# Cavia porcellus NAXD, ATP-dependent (S)-NAD(P)H-hydrate dehydratase

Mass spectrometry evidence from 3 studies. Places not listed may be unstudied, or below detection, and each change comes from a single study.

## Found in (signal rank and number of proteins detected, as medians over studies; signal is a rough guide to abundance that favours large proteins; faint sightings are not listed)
- choroid — #1600 of 6700 (1 study)
- cochlea — #770 of 1300 (1 study)
- retina — #1700 of 6600 (1 study)
- sclera — #1700 of 6100 (1 study)

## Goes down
- aortic constriction plus isoproterenol heart failure vs sham control, in left ventricle free wall of guinea pig hearts: 1.3× (n=4)